# Mus musculus Golgi reassembly-stacking protein 1 (Gorasp1) [Q91X51]

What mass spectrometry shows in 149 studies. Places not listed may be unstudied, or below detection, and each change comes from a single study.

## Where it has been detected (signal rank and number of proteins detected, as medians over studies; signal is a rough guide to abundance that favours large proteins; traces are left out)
* pancreatic beta cells — no. 950 of 2700 (2 studies, 320 to 1600)
* Paneth cells (Mus musculus with Salmonella enterica) — no. 1500 of 4600 (1 study)
* Paneth cells — no. 1600 of 4600 (1 study)
* intestinal epithelial cells — no. 2000 of 7300 (1 study)
* gonadal white adipocytes — no. 2200 of 7600 (1 study)
* prostate — no. 1400 of 3100 (2 studies, 1400 to 1500)
* pancreatic islets — no. 2300 of 7200 (4 studies, 1600 to 3300)
* muscle stem cells — no. 2500 of 6900 (1 study)
* mast cells — no. 2600 of 6600 (1 study)
* intestinal crypts — no. 2000 of 4100 (1 study)
* calvarial osteoblasts — no. 2300 of 4800 (1 study)
* striatum — no. 3000 of 7800 (1 study)
* cancer-associated fibroblasts — no. 2600 of 5500 (1 study)
* ovary — no. 3200 of 7900 (1 study)
* KP-1 cells — no. 2200 of 3600 (1 study)
* cultured microglia — no. 3100 of 7000 (1 study)
* pancreas — no. 3200 of 7400 (2 studies)
* peritoneal exudate cells — no. 2600 of 4700 (1 study)
* dorsal root ganglion — no. 3500 of 8800 (2 studies, 3300 to 3800)
* intestine — no. 3300 of 7800 (2 studies, 3300 to 3400)
* sperm — no. 2500 of 4200 (1 study)
* sublingual gland — no. 2400 of 3900 (1 study)
* IMG microglial cells — no. 3500 of 7700 (2 studies, 3300 to 3700)
* proximal colon — no. 3100 of 5900 (1 study)
* BV-2 cells — no. 3600 of 8100 (1 study)
* hepatocytes — no. 3400 of 7100 (2 studies, 3000 to 3900)
* fibroblasts — no. 3700 of 7900 (1 study)
* cecum — no. 2700 of 4200 (1 study)
* submandibular gland — no. 2600 of 3900 (1 study)
* Neuro-2a cells — no. 3600 of 7200 (2 studies, 2600 to 4600)
* stomach — no. 3800 of 7700 (3 studies, 3400 to 4700)
* retina — no. 3700 of 7500 (2 studies, 3700 to 3800)
* liver — no. 3400 of 6000 (27 studies, middle half 2900 to 4000)
* epididymal white adipose tissue — no. 2900 of 4400 (1 study)
* nucleus pulposus — no. 2900 of 4300 (1 study)
* heart — no. 3600 of 6300 (2 studies, 3400 to 3800)
* γδT17 cells — no. 3600 of 6100 (1 study)
* gastric epithelial cells — no. 3000 of 4400 (1 study)
* small cell lung cancer cells — no. 3500 of 5700 (1 study)
* distal colon — no. 3600 of 6000 (1 study)
* colon — no. 4500 of 9400 (2 studies, 4200 to 4700)
* microglia — no. 3800 of 6700 (6 studies, 2400 to 4600)
* B16 cells — no. 3500 of 5600 (1 study)
* cortical neurons (Mus musculus with West Nile virus) — no. 3300 of 4800 (1 study)
* brain endothelial cells — no. 3800 of 6400 (2 studies, 2700 to 4900)
* thoracic aorta — no. 4200 of 7900 (1 study)
* ML-1 cells — no. 4000 of 7100 (1 study)
* lung — no. 4300 of 7900 (7 studies, 1900 to 4800)
* podocytes — no. 4200 of 7400 (1 study)
* skeletal muscle — no. 4200 of 7500 (2 studies, 3800 to 4700)
* adipose tissue — no. 3900 of 6500 (1 study)
* kidney glomerulus — no. 4600 of 8800 (1 study)
* kidney — no. 4000 of 6700 (6 studies, 3400 to 4700)
* cortical neurons — no. 4200 of 7300 (2 studies, 3100 to 5300)
* Th17 cells — no. 3800 of 6000 (1 study)
* colon epithelial cells — no. 4100 of 6800 (3 studies, 1800 to 4800)
* large intestine — no. 4200 of 7300 (1 study)
* left atrium — no. 3700 of 5500 (1 study)
* CD8+ T cells — no. 4400 of 7800 (2 studies, 4300 to 4600)
* hepatoma cells — no. 4700 of 8600 (1 study)
* astrocytes — no. 4200 of 6800 (2 studies, 3500 to 4900)
* embryonic fibroblasts — no. 4500 of 7600 (6 studies, 1900 to 5000)
* splenic red pulp macrophages — no. 4100 of 6400 (1 study)
* lung adenocarcinoma cells — no. 3900 of 5500 (1 study)
* kidney tubules — no. 4200 of 6600 (1 study)
* immortalized bone marrow-derived macrophages — no. 4200 of 6300 (1 study)
* embryo head — no. 4500 of 7400 (1 study)
* brain — no. 4300 of 6700 (5 studies, 3300 to 6200)
* forebrain — no. 4700 of 7600 (1 study)
* liver sinusoidal endothelial cells — no. 4300 of 6500 (1 study)
* primary neurons — no. 5200 of 9200 (1 study)
* spinal cord macrophages — no. 5000 of 8400 (1 study)
* bone marrow-derived macrophages — no. 4300 of 6300 (5 studies, 2300 to 5100)
* cerebral cortex — no. 4500 of 6800 (1 study)
* embryonic stem cells — no. 4400 of 6400 (4 studies, 2700 to 5200)
* spleen — no. 4900 of 7900 (2 studies, 4700 to 5100)
* N9 microglia — no. 4400 of 6300 (1 study)
* visceral adipose tissue — no. 5200 of 8700 (1 study)
* colon epithelium (Mus musculus with Citrobacter rodentium) — no. 4400 of 6300 (1 study)
* paw skin — no. 4600 of 6900 (2 studies, 4400 to 4800)
* pancreatic cancer cells — no. 4700 of 7100 (1 study)
* subcutaneous adipose tissue — no. 5300 of 8700 (1 study)
* hippocampus — no. 5000 of 7500 (4 studies, 4000 to 5300)
* testis — no. 5600 of 9500 (2 studies, 5200 to 6000)
* blood progenitor cells — no. 5300 of 8300 (1 study)
* C2C12 cells — no. 5000 of 7200 (1 study)
* glomeruli — no. 5800 of 9700 (1 study)
* brown adipose tissue — no. 5300 of 7900 (1 study)

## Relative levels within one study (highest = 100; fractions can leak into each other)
* morula 100, blastocyst 91, 8-cell embryo 88, 4-cell embryo 45, down to late 2-cell embryo 10
* liver 100, kidney 82, brain 55
* dorsal root ganglion 100, paw skin 57, dorsal spinal cord 53, sciatic nerve 43

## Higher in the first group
* mouse oocytes and preimplantation embryos; 8-cell embryo vs 4-cell embryo: 2-fold (n=3)
* B cells purified from lymph nodes of adult C57BL/6 mice; anti-CD40 + IL-4 (40 h) vs naive: 2.3-fold (n=3)
* primary CD4+ T cells from mice transduced with an empty vector; CD3/CD28 activation for 48 h vs non-stimulated, empty vector: 1.9-fold (n=4)
* Slc33a1 knockout KPK mouse lung cancer cells; Slc33a1 knockout with empty vector vs Slc33a1 cDNA add-back: 1.5-fold (n=3)

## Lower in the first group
* B cells purified from lymph nodes of adult C57BL/6 mice; anti-CD40 (40 h) vs naive: 2.3-fold (n=3)
* membrane fraction of bone marrow cells from INR leukemic mice co-cultured with bone marrow endothelial cells; Compound 27 Elovl1 inhibitor (7 days) vs vehicle: 1.8-fold (n=3)
* brain of C57BL/6J mice; 4 weeks vs 1 week of age: 1.7-fold (n=9)
* mouse macrophages in culture; Neisseria OMVs (50 µg/mL, 24 h) vs PBS: 3.1-fold (n=3)
* mouse MBEC4 brain microvascular endothelial cells; GCN2iB vs DMSO, in low arginine medium: 1.9-fold (n=3)
* primary hepatocytes isolated from liver of adult male C57BL/6NTac mice and 2D-cultured vs liver of adult male C57BL/6NTac mice; 24 h 2D culture of primary hepatocytes vs whole liver: 6.8-fold (n=8)
* sciatic nerve of C57BL/6J mice; 14-week-old vs 4-week-old females: 1.6-fold (n=3)

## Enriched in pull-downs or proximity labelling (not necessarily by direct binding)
* lysosome immunoprecipitates from liver of adult mice; LysoTag (L+) lysosome IP vs control (L-) IP: 33-fold (n=3)

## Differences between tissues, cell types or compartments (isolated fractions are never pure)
* Mus musculus; isolated brain endothelial cells vs full brain tissue: 2-fold higher (n=4)
* Mus musculus; distal vs proximal colon epithelium: 1.9-fold lower (n=4)
* Mus musculus; dorsal spinal cord vs dorsal root ganglia: 1.9-fold lower (n=6)
* Mus musculus; kidney vs brain: 1.5-fold higher (n=2)
* Mus musculus; liver vs brain: 1.8-fold higher (n=2)

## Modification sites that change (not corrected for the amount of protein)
* S367 phosphorylation (Q91X51): 3T3-L1 adipocytes differentiated in culture from fibroblasts; insulin stimulation vs no insulin, both untreated: 2.9-fold higher (n=4)
* T216 phosphorylation (Q91X51): mouse Ba/F3 pro-B cells expressing JAK2; EPO vs untreated, wild-type JAK2: 2.8-fold higher (n=4)
* T216 phosphorylation (Q91X51): mouse Ba/F3 pro-B cells expressing JAK2; ruxolitinib and EPO vs EPO alone, wild-type JAK2: 2-fold lower (n=4)
* T216 phosphorylation (Q91X51): liver of mice; long-acting glucagon analogue vs vehicle, chow diet: 2.3-fold lower (n=4)
* T216 and/or T220 phosphorylation (Q91X51): Erk1-knockout, Erk2-null mouse embryonic stem cells expressing analogue-sensitive Erk2 Q103A and inducible cRAF-ErT2; 4OHT induction of cRAF-ErT2 (2 h) vs non-induced, both with DMSO: 4.6-fold higher (n=3)
* T216 and/or T220 phosphorylation (Q91X51): Erk1-knockout, Erk2-null mouse embryonic stem cells expressing analogue-sensitive Erk2 Q103A and inducible cRAF-ErT2; 1-NM-PP1 vs DMSO pretreatment, both with 4OHT induction: 3.1-fold lower (n=3)